**BT_0907, BatA, Bacteroides thetaiotaomicron**

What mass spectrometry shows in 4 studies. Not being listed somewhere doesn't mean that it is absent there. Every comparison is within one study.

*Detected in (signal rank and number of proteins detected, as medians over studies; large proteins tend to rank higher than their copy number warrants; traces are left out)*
cultured cells (Bacteroides thetaiotaomicron with Agathobacter rectalis) — #740 of 2000 (1 study)
cultured cells — #830 of 2000 (3 studies, 590 to 1300)

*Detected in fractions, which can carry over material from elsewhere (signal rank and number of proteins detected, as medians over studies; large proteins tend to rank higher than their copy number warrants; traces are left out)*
cultured cells, membranes — #150 of 3200 (1 study)

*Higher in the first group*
egg-white protein vs glucose as sole carbon source, in Bacteroides thetaiotaomicron VPI-5482 cultures in minimal medium: 2.5× (n=3)
mucin vs glucose as sole carbon source, in Bacteroides thetaiotaomicron VPI-5482 cultures in minimal medium: 2.8× (n=3)
soy protein vs glucose as sole carbon source, in Bacteroides thetaiotaomicron VPI-5482 cultures in minimal medium: 2.8× (n=3)